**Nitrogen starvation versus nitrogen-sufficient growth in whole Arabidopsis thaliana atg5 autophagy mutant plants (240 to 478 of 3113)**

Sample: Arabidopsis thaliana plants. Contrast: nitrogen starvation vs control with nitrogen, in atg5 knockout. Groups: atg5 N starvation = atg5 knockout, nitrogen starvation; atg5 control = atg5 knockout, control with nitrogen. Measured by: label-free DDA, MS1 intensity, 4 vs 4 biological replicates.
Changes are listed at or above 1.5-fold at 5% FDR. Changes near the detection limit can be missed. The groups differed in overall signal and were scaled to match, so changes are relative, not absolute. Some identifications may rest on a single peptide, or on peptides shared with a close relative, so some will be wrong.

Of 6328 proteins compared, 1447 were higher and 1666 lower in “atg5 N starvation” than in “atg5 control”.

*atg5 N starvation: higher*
  At3g58590, Pentatricopeptide repeat-containing protein At3g58590 [Q0WN01]	10x, 4/4 agree, q=0.0004
  TPS09, Terpenoid synthase 9 [Q8L7G4]	10x, 4/4 agree, q=3e-06
  At5g24810, ABC1 family protein [AT5G24810]	10x, 4/4 agree, q=3e-06
  At5g38900, Protein Disulfide Isomerase [AT5G38900]	10x, 4/4 agree, q=9e-05
  TTM1, Inorganic pyrophosphatase TTM1 [Q9C9B9]	10x, 4/4 agree, q=7e-06
  At5g55860, WEB family protein At5g55860 [Q9LVQ4]	9.8x, 4/4 agree, q=2e-06
  At5g10770, Aspartyl protease family protein At5g10770 [Q8S9J6]	9.7x, 4/4 agree, q=2e-07
  PGDH2, D-3-phosphoglycerate dehydrogenase 2, chloroplastic [O04130]	9.6x, 4/4 agree, q=3e-07
  At3g23310, nuclear Dbf2-related 3 [AT3G23310]	9.6x, 4/4 agree, q=2e-05
  RCE1, NEDD8-conjugating enzyme Ubc12 [Q9SDY5]	9.5x, 4/4 agree, q=4e-09
  At4g33720, Pathogenesis-related protein 1 [AT4G33720]	9.4x, 4/4 agree, q=0.0004
  At5g39120, Germin-like protein subfamily 1 member 15 [Q9FIC9]	9.2x, 4/4 agree, q=0.0007
  At3g04010, glucan endo-1,3-beta-D-glucosidase [AT3G04010]	9.1x, 4/4 agree, q=1e-05
  ENT1, Equilibrative nucleotide transporter 1 [Q8VXY7]	9x, 4/4 agree, q=2e-06
  PAL2, Phenylalanine ammonia-lyase 2 [P45724]	8.9x, 4/4 agree, q=2e-08
  At1g65570, Pectin lyase-like superfamily protein [AT1G65570]	8.8x, 4/4 agree, q=1e-05
  TPR4, Topless-related protein 4 [Q27GK7]	8.8x, 4/4 agree, q=0.02
  UEV1A, Ubiquitin-conjugating enzyme E2 variant 1A [Q93YP0]	8.8x, 4/4 agree, q=0.0003
  PUP18, Probable purine permease 18 [Q9C508]	8.6x, 4/4 agree, q=0.003
  CEP2, KDEL-tailed cysteine endopeptidase CEP2 [Q9STL4]	8.5x, 4/4 agree, q=2e-08
  AGAL3, Alpha-galactosidase 3 [Q8VXZ7]	8.5x, 4/4 agree, q=3e-05
  SUS3, Sucrose synthase 3 [Q9M111]	8.4x, 4/4 agree, q=0.001
  At3g27610, Nucleotidylyl transferase superfamily protein [AT3G27610]	8.3x, 4/4 agree, q=2e-06
  RD21A, Cysteine proteinase RD21A [P43297]	8.1x, 4/4 agree, q=6e-07
  FLA16, Fasciclin-like arabinogalactan protein 16 [Q8RWC5]	8x, 4/4 agree, q=0.0001
  FACT, Fatty alcohol:caffeoyl-CoA acyltransferase [Q9FFQ7]	7.9x, 4/4 agree, q=3e-08
  At3g55290, SHORT-CHAIN DEHYDROGENASE/REDUCTASE ISOFORM d [AT3G55290]	7.9x, 4/4 agree, q=8e-05
  At3g60150, NADH dehydrogenase ubiquinone 1 alpha subcomplex assembly factor-like protein (DUF498/DUF598) [AT3G60150]	7.6x, 4/4 agree, q=0.001
  AT4G38350.2, Niemann-Pick disease type C1-2	7.6x, 4/4 agree, q=0.0001
  GSTF12, Glutathione S-transferase F12 [Q9FE46]	7.4x, 4/4 agree, q=0.0007
  PVA22, Vesicle-associated protein 2-2 [B9DHD7]	7.2x, 4/4 agree, q=0.0002
  At4g22110, Alcohol dehydrogenase-like 5 [Q0V7W6]	7.2x, 4/4 agree, q=4e-06
  AKR4C9, NADPH-dependent aldo-keto reductase, chloroplastic [Q0PGJ6]	7.1x, 4/4 agree, q=8e-07
  At2g14835, Expressed protein [AT2G14835]	7.1x, 4/4 agree, q=2e-06
  At5g09480, Uncharacterized protein [AT5G09480]	7.1x, 4/4 agree, q=0.0006
  RABF1, Ras-related protein RABF1 [Q9CB01]	7x, 4/4 agree, q=4e-07
  SCPL48, Serine carboxypeptidase-like 48 [Q56WF8]	7x, 4/4 agree, q=6e-07
  PARG2, Probable poly(ADP-ribose) glycohydrolase 2 [Q8VYA1]	6.9x, 4/4 agree, q=0.0004
  NHL3, NDR1/HIN1-like protein 3 [Q9FNH6]	6.8x, 4/4 agree, q=4e-07
  CCaP3, Cytosolic calcium-binding protein 3 [Q9LX34]	6.8x, 4/4 agree, q=4e-05
  SARD4, Protein SAR DEFICIENT 4 [Q9FLY0]	6.8x, 4/4 agree, q=4e-06
  ABCB4, ABC transporter B family member 4 [O80725]	6.8x, 4/4 agree, q=0.0002
  At4g13550, HEAT INDUCIBLE LIPASE1 [AT4G13550]	6.8x, 4/4 agree, q=9e-06
  SNX2B, Sorting nexin 2B [B9DFS6]	6.8x, 4/4 agree, q=0.02
  EPSIN2, Clathrin interactor EPSIN 2 [Q67YI9]	6.7x, 4/4 agree, q=2e-07
  SPP1, Probable sucrose-phosphatase 1 [Q9C8J4]	6.7x, 4/4 agree, q=0.0002
  CWINV6, Beta-fructofuranosidase, insoluble isoenzyme CWINV6 [Q8W4S6]	6.6x, 4/4 agree, q=2e-05
  CYTC-2, Cytochrome c-2 [Q9T0G2]	6.5x, 4/4 agree, q=0.0006
  MES9, Methylesterase 9 [O23171]	6.5x, 4/4 agree, q=0.0003
  At5g28830, Calcium-binding EF hand family protein [AT5G28830]	6.4x, 4/4 agree, q=0.0004
  TPR3, Topless-related protein 3 [Q84JM4]	6.4x, 4/4 agree, q=0.0004
  VTI12, Vesicle transport v-SNARE 12 [Q9SEL5]	6.3x, 4/4 agree, q=1e-06
  AAH, Allantoate deiminase [O49434]	6.3x, 4/4 agree, q=0.0001
  AT5G17910.3	6.2x, 4/4 agree, q=1e-05
  At2g39420, Putative phospholipase [AT2G39420]	6.2x, 4/4 agree, q=0.001
  EDR2, Protein ENHANCED DISEASE RESISTANCE 2 [F4JSE7]	6.2x, 4/4 agree, q=1e-06
  At5g17660, tRNA methyltransferase 8b [AT5G17660]	6.1x, 4/4 agree, q=4e-05
  At3g55140, Pectate lyase [AT3G55140]	6.1x, 4/4 agree, q=0.0004
  TOL9, TOM1-like protein 9 [Q8L860]	6x, 4/4 agree, q=0.002
  IPS2, Inositol-3-phosphate synthase isozyme 2 [Q38862]	6x, 4/4 agree, q=2e-06

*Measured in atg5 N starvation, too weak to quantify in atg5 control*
  At1g06840, Probable LRR receptor-like serine/threonine-protein kinase At1g06840 [C0LGD7]	4/4 replicates
  SCPL51, Serine carboxypeptidase-like 51 [Q67Y83]	4/4 replicates
  At2g43580, Endochitinase At2g43580 [O24598]	4/4 replicates
  At5g37980, Enoyl reductase (ER) domain-containing protein [AT5G37980]	4/4 replicates
  ABCA7, ABC transporter A family member 7 [Q9STT5]	4/4 replicates
  AAE18, Probable acyl-activating enzyme 18, peroxisomal [Q84P17]	4/4 replicates
  At3g20650, mRNA cap guanine-N(7) methyltransferase 1 [Q9LHQ7]	4/4 replicates
  3AT1, Coumaroyl-CoA:anthocyanidin 3-O-glucoside-6''-O-coumaroyltransferase 1 [Q9ZWB4]	4/4 replicates
  At5g43910, PfkB-like carbohydrate kinase family protein [AT5G43910]	4/4 replicates
  SSL6, Protein STRICTOSIDINE SYNTHASE-LIKE 6 [Q9SD05]	4/4 replicates
  NAS3, Nicotianamine synthase 3 [O80483]	4/4 replicates
  NCER2, Neutral ceramidase 2 [Q304B9]	4/4 replicates
  RER1B, Protein RER1B [O48671]	4/4 replicates
  MEMB11, Membrin-11 [Q9SJL6]	4/4 replicates
  NUDT2, Nudix hydrolase 2 [Q94B74]	4/4 replicates
  TAR4, Tryptophan aminotransferase-related protein 4 [Q93Z38]	4/4 replicates
  At2g34585, Outer envelope membrane protein 7 [AT2G34585]	4/4 replicates
  ELP6, Elongator complex protein 6 [Q8L9Y2]	4/4 replicates
  CXE18, Probable carboxylesterase 18 [Q9LT10]	4/4 replicates
  LTPG28, Non-specific lipid transfer protein GPI-anchored 28 [Q1G3I0]	4/4 replicates
  SYP81, Syntaxin-81 [P59277]	4/4 replicates
  At1g80130, F18B13.21 protein [AT1G80130]	4/4 replicates
  ICS1, Isochorismate synthase 1, chloroplastic [Q9S7H8]	4/4 replicates
  At5g40670, Cystinosin homolog [P57758]	4/4 replicates
  RER2, Protein RETICULATA-RELATED 2, chloroplastic [Q9C9Z3]	4/4 replicates
  CYP705A1, Cytochrome P450 705A1 [Q0WQ07]	4/4 replicates
  PEP6, Elicitor peptide 6 [Q9SIZ9]	4/4 replicates
  At3g60410, (thale cress) hypothetical protein [AT3G60410]	4/4 replicates
  At1g08940, Phosphoglycerate mutase-like protein AT74H [O04035]	4/4 replicates
  SWI3D, SWI/SNF complex subunit SWI3D [Q8VY05]	4/4 replicates
  At1g65000, At1g65000 [AT1G65000]	4/4 replicates
  AIP2, E3 ubiquitin-protein ligase AIP2 [Q8RXD3]	4/4 replicates
  KU80, ATP-dependent DNA helicase 2 subunit KU80 [Q9FQ09]	4/4 replicates
  IAN8, Immune-associated nucleotide-binding protein 8 [P54120]	4/4 replicates
  At2g03505, At2g03505 [AT2G03505]	4/4 replicates
  PPA4, Soluble inorganic pyrophosphatase 4 [Q9LFF9]	4/4 replicates
  SKIP1, F-box protein SKIP1 [Q9FDX1]	4/4 replicates
  VPS26B, Vacuolar protein sorting-associated protein 26B [Q9T091]	4/4 replicates
  LPP1, Lipid phosphate phosphatase 1 [Q9ZU49]	4/4 replicates
  CALS8, Putative callose synthase 8 [Q9LUD7]	4/4 replicates
  At2g26390, Serpin-Z3 [O48706]	4/4 replicates
  PERK4, Proline-rich receptor-like protein kinase PERK4 [Q9ZNQ8]	4/4 replicates
  GAMMACAL2, Gamma carbonic anhydrase-like 2, mitochondrial [Q9SMN1]	4/4 replicates
  At3g28580, AAA-ATPase At3g28580 [Q9LJJ7]	4/4 replicates
  DFRA, Dihydroflavonol 4-reductase [P51102]	4/4 replicates
  At4g15420, Ubiquitin fusion degradation UFD1 family protein [AT4G15420]	4/4 replicates
  At1g74010, strictosidine synthase [AT1G74010]	4/4 replicates
  PLT5, Polyol transporter 5 [Q8VZ80]	4/4 replicates
  STO9, Cytosolic sulfotransferase 9 [Q9FX55]	4/4 replicates
  At3g43230, FYVE-type domain-containing protein [AT3G43230]	4/4 replicates
  At4g28420, Probable aminotransferase TAT1 [Q67Y55]	4/4 replicates
  WRKY4, Probable WRKY transcription factor 4 [Q9XI90]	4/4 replicates
  At3g27390, Uncharacterized membrane protein At3g27390 [Q8GUM4]	4/4 replicates
  ABCG6, ABC transporter G family member 6 [Q9FNB5]	4/4 replicates
  AT4G15020.2	4/4 replicates
  MSSP1, Monosaccharide-sensing protein 1 [Q96290]	4/4 replicates
  At5g37990, Probable S-adenosylmethionine-dependent methyltransferase At5g37990 [Q9FKC8]	4/4 replicates
  At3g56320, Polymerase nucleotidyl transferase domain-containing protein [AT3G56320]	4/4 replicates
  At4g17280, Cytochrome b561 and DOMON domain-containing protein At4g17280 [Q8VYH6]	4/4 replicates
  ATG101, Autophagy-related protein 101 [F4K265]	4/4 replicates

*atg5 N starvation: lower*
  AT1G05240.1, Pathogenesis related 9	20x, 4/4 agree, q=0.0002
  MAP1B, Methionine aminopeptidase 1B, chloroplastic [Q9FV52]	20x, 4/4 agree, q=8e-06
  AL7, PHD finger protein ALFIN-LIKE 7 [Q8LA16]	20x, 4/4 agree, q=2e-06
  At5g66470, GTPase ERA-like, chloroplastic [Q8VZ74]	20x, 4/4 agree, q=2e-06
  AT1G17100.1, cytosolic heme (tetrapyrrole) binding protein 1, haem-binding protein 1	19x, 4/4 agree, q=6e-06
  At1g12800, S1 domain-containing RBP [AT1G12800]	19x, 4/4 agree, q=1e-07
  SCPL34, Serine carboxypeptidase-like 34 [Q0WPR4]	19x, 4/4 agree, q=2e-06
  At4g28450, DDB1- and CUL4-associated factor 13 [AT4G28450]	19x, 3/3 agree, q=1e-05
  REC3, Protein REDUCED CHLOROPLAST COVERAGE 3 [F4HZK4]	19x, 4/4 agree, q=1e-06
  AT4G16990.12, RESISTANCE TO LEPTOSPHAERIA MACULANS 3, TIR-NBS16	18x, 4/4 agree, q=2e-05
  At3g58660, (thale cress) hypothetical protein [AT3G58660]	18x, 4/4 agree, q=2e-07
  CKL2, Casein kinase 1-like protein 2 [Q9CAI5]	18x, 4/4 agree, q=4e-05
  AT2G04039.1	18x, 4/4 agree, q=7e-07
  At4g11175, Translation initiation factor IF-1, chloroplastic [O82499]	18x, 2/2 agree, q=9e-06
  APG3, Peptide chain release factor APG3, chloroplastic [Q8RX79]	18x, 4/4 agree, q=1e-07
  At1g26160, 5'-deoxynucleotidase [AT1G26160]	17x, 4/4 agree, q=0.004
  HHL1, Protein HHL1, chloroplastic [Q8LDL0]	17x, 4/4 agree, q=2e-08
  At3g07670, Rubisco methyltransferase family protein [AT3G07670]	17x, 3/3 agree, q=5e-06
  RFC3, Protein REGULATOR OF FATTY ACID COMPOSITION 3, chloroplastic [Q948R9]	17x, 4/4 agree, q=1e-06
  RBCS-1B, Ribulose bisphosphate carboxylase small subunit 1B, chloroplastic [P10796]	17x, 4/4 agree, q=3e-06
  RH6, DEAD-box ATP-dependent RNA helicase 6 [Q94BV4]	17x, 4/4 agree, q=6e-06
  CRD1, Magnesium-protoporphyrin IX monomethyl ester [oxidative] cyclase, chloroplastic [Q9M591]	17x, 4/4 agree, q=2e-07
  RH26, DEAD-box ATP-dependent RNA helicase 26 [Q9FNM7]	16x, 4/4 agree, q=8e-07
  TOC33, Translocase of chloroplast 33, chloroplastic [O23680]	16x, 4/4 agree, q=1e-07
  At3g55240, Uncharacterized protein At3g55240 [AT3G55240]	16x, 4/4 agree, q=2e-07
  RPS15C, Small ribosomal subunit protein uS19y [Q9FY65]	16x, 4/4 agree, q=4e-06
  At2g25730, Zinc finger FYVE domain protein [AT2G25730]	16x, 3/3 agree, q=1e-05
  At1g30680, Twinkle homolog protein, chloroplastic/mitochondrial [B5X582]	16x, 4/4 agree, q=1e-06
  RH47, DEAD-box ATP-dependent RNA helicase 47, mitochondrial [Q8W4E1]	15x, 4/4 agree, q=6e-08
  RS2Z33, Serine/arginine-rich splicing factor RS2Z33 [Q8VYA5]	15x, 4/4 agree, q=2e-05
  SBT1.3, Subtilisin-like protease SBT1.3 [Q9FLI4]	15x, 3/3 agree, q=5e-06
  MRL1, Pentatricopeptide repeat-containing protein MRL1, chloroplastic [Q0WLC6]	15x, 4/4 agree, q=2e-07
  AT1G03230.1, secreted aspartic protease 1	14x, 4/4 agree, q=5e-08
  rpoC2, DNA-directed RNA polymerase subunit beta'' [P56764]	14x, 4/4 agree, q=1e-06
  CITRX, Thioredoxin-like protein CITRX, chloroplastic [Q9M7X9]	14x, 4/4 agree, q=5e-06
  BXL1, Beta-D-xylosidase 1 [Q9FGY1]	14x, 4/4 agree, q=4e-08
  PAP8, Probable plastid-lipid-associated protein 8, chloroplastic [Q941D3]	14x, 4/4 agree, q=6e-08
  STY46, Serine/threonine-protein kinase STY46 [F4JTP5]	13x, 4/4 agree, q=1e-07
  At1g02150, Pentatricopeptide repeat-containing protein At1g02150 [Q8LPS6]	13x, 4/4 agree, q=6e-08
  PTAC6, PLASTID TRANSCRIPTIONALLY ACTIVE protein 6, chloroplastic [Q9XI19]	13x, 4/4 agree, q=3e-07
  At5g26880, AGAMOUS-like 26 [AT5G26880]	13x, 4/4 agree, q=9e-05
  P67, Pentatricopeptide repeat-containing protein At4g16390, chloroplastic [Q8GWE0]	13x, 4/4 agree, q=2e-08
  At4g09040, Uncharacterized protein AT4g09040 [AT4G09040]	13x, 4/4 agree, q=4e-08
  RH51, DEAD-box ATP-dependent RNA helicase 51 [Q9LIH9]	13x, 4/4 agree, q=9e-05
  NOP5-1, Probable nucleolar protein 5-1 [O04658]	13x, 4/4 agree, q=1e-05
  ISE2, DExH-box ATP-dependent RNA helicase DExH15 chloroplastic [B9DFG3]	12x, 4/4 agree, q=6e-06
  RFS2, Probable galactinol--sucrose galactosyltransferase 2 [Q94A08]	12x, 4/4 agree, q=0.001
  At1g60000, AT1G60000 protein [AT1G60000]	12x, 4/4 agree, q=1e-07
  rpoA, DNA-directed RNA polymerase subunit alpha [P56762]	12x, 4/4 agree, q=2e-07
  COAE, Dephospho-CoA kinase [Q9ZQH0]	12x, 2/2 agree, q=0.001
  ASK10, SKP1-like protein 10 [Q9LSX8]	12x, 4/4 agree, q=0.003
  DGR2, Protein DUF642 L-GALACTONO-1,4-LACTONE-RESPONSIVE GENE 2 [Q94F20]	12x, 4/4 agree, q=5e-07
  At5g44450, Alpha N-terminal protein methyltransferase 1 [Q5PP70]	12x, 4/4 agree, q=2e-05
  At1g19110, Inter-alpha-trypsin inhibitor heavy chain-like protein [AT1G19110]	12x, 4/4 agree, q=0.002
  At2g07020, RING-type E3 ubiquitin transferase [AT2G07020]	12x, 4/4 agree, q=4e-06
  At5g08650, Translation factor GUF1 homolog, chloroplastic [Q9FNM5]	12x, 4/4 agree, q=7e-07
  IJ, Protein Iojap, chloroplastic [Q9LDY9]	12x, 4/4 agree, q=2e-06
  GLP1, Germin-like protein subfamily 3 member 1 [P94040]	12x, 2/2 agree, q=0.0002
  At1g33590, Leucine-rich repeat (LRR) family protein [AT1G33590]	12x, 4/4 agree, q=1e-06

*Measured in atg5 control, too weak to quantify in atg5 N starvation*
  AL4, PHD finger protein ALFIN-LIKE 4 [O81488]	4/4 replicates
  PIF1, Transcription factor PIF1 [Q8GZM7]	4/4 replicates
  AT1G60850.1	4/4 replicates
  At1g41830, SKU5-similar 6, SKU5 SIMILAR 6 [AT1G41830]	4/4 replicates
  At3g20680, (thale cress) hypothetical protein [AT3G20680]	4/4 replicates
  PUR3, Phosphoribosylglycinamide formyltransferase, chloroplastic [P52422]	4/4 replicates
  AT4G02850.1, D-amino acid racemase1	4/4 replicates
  THA8, Protein THYLAKOID ASSEMBLY 8, chloroplastic [Q9LVW6]	4/4 replicates
  CML12, Calmodulin-like protein 12 [P25071]	4/4 replicates
  RPI2, Probable ribose-5-phosphate isomerase 2 [Q9ZU38]	4/4 replicates
  RSA1, Protein SHORT ROOT IN SALT MEDIUM 1 [F4IS91]	4/4 replicates
  At5g07900, (thale cress) hypothetical protein [AT5G07900]	4/4 replicates
  SP1L3, Protein SPIRAL1-like 3 [Q9S7P8]	4/4 replicates
  CHMP1A, ESCRT-related protein CHMP1A [Q8LE58]	4/4 replicates
  At4g03120, U1 small nuclear ribonucleoprotein C [Q56XE4]	4/4 replicates
  IF3-4, Translation initiation factor IF3-4, chloroplastic [Q94B52]	4/4 replicates
  CRP1, Pentatricopeptide repeat-containing protein At5g42310, chloroplastic [Q8L844]	4/4 replicates
  SOT14, Cytosolic sulfotransferase 14 [Q8GZ53]	4/4 replicates
  RAP, RAP domain-containing protein, chloroplastic [Q8VZE7]	4/4 replicates
  At2g41600, Mitochondrial glycoprotein family protein [AT2G41600]	4/4 replicates
  AT1G50120.2	4/4 replicates
  GBF1, G-box-binding factor 1 [P42774]	4/4 replicates
  PME41, Probable pectinesterase/pectinesterase inhibitor 41 [Q8RXK7]	4/4 replicates
  At4g15520, tRNA/rRNA methyltransferase SpoU type domain-containing protein [AT4G15520]	4/4 replicates
  AT2G23630.2, SKU5 similar 16	4/4 replicates
  KINB1, SNF1-related protein kinase regulatory subunit beta-1 [Q84VQ1]	4/4 replicates
  At4g24780, Probable pectate lyase 18 [Q9C5M8]	4/4 replicates
  At2g30320, Putative tRNA pseudouridine synthase [O22928]	4/4 replicates
  At2g47680, DExH-box ATP-dependent RNA helicase DExH8 [O22243]	4/4 replicates
  MTERF8, Transcription termination factor MTERF8, chloroplastic [Q9FK23]	4/4 replicates
  At5g40100, ADP-ribosyl cyclase/cyclic ADP-ribose hydrolase [AT5G40100]	4/4 replicates
  At2g28600, DEAD/DEAH-box helicase domain-containing protein [AT2G28600]	4/4 replicates
  At1g68650, GDT1-like protein 5 [Q9SX28]	4/4 replicates
  KIN14E, Kinesin-like protein KIN-14E [Q9FHN8]	4/4 replicates
  At3g19810, Large ribosomal RNA subunit accumulation protein YCED homolog 1, chloroplastic [Q9LT27]	4/4 replicates
  At4g26650, HnRNP-like protein [AT4G26650]	4/4 replicates
  At5g11010, Polynucleotide 5'-hydroxyl-kinase NOL9 [Q8VYP6]	4/4 replicates
  MORF3, Multiple organellar RNA editing factor 3, mitochondrial [Q84JZ6]	4/4 replicates
  EMB1270, Pentatricopeptide repeat-containing protein At3g18110, chloroplastic [Q5G1S8]	4/4 replicates
  At1g14820, AT1G14820 protein [AT1G14820]	4/4 replicates
  YAO, U3 snoRNP-associated protein-like YAO [Q9M0V4]	4/4 replicates
  PYM, Partner of Y14 and mago [Q9LPZ4]	4/4 replicates
  VSR6, Vacuolar-sorting receptor 6 [Q9FYH7]	4/4 replicates
  PAP29, Probable inactive purple acid phosphatase 29 [Q9FMK9]	4/4 replicates
  MYB25, Transcription factor MYB25 [O04192]	4/4 replicates
  At1g53120, RNA-binding S4 domain-containing protein [AT1G53120]	4/4 replicates
  At1g27430, GYF domain-containing protein [AT1G27430]	4/4 replicates
  GRP3, Glycine-rich protein 3 [Q9SL15]	4/4 replicates
  KIN12, SNF1-related protein kinase catalytic subunit alpha KIN12 [Q9FLZ3]	4/4 replicates
  At3g47610, (thale cress) hypothetical protein [AT3G47610]	4/4 replicates
  At1g16445, tRNA (mnm(5)s(2)U34)-methyltransferase, chloroplastic [Q8GUP2]	4/4 replicates
  CFM2, CRM-domain containing factor CFM2, chloroplastic [Q8L7C2]	4/4 replicates
  FTSHI1, Probable inactive ATP-dependent zinc metalloprotease FTSHI 1, chloroplastic [O22993]	4/4 replicates
  ABCB2, ABC transporter B family member 2 [Q8LPK2]	4/4 replicates
  At1g19680, RING-type domain-containing protein [AT1G19680]	4/4 replicates
  PRA1A2, PRA1 family protein A2 [Q8GWC3]	4/4 replicates
  MED13, Mediator of RNA polymerase II transcription subunit 13 [F4I096]	4/4 replicates
  PCMP-E95, Pentatricopeptide repeat-containing protein At3g22150, chloroplastic [Q9LIE7]	4/4 replicates
  At5g22100, Probable RNA 3'-terminal phosphate cyclase-like protein [Q9C578]	4/4 replicates
  RH18, DEAD-box ATP-dependent RNA helicase 18 [Q9FLB0]	4/4 replicates